APZ42_017804 COP9 signalosome complex subunit 4, Daphnia magna

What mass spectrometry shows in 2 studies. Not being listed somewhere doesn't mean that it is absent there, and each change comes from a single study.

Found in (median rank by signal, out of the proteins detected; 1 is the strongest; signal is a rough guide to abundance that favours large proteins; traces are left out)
- whole body — rank 1500 of 4400 (1 study)
- gut — rank 1800 of 5000 (1 study)
- whole organism — rank 1600 of 2300 (1 study)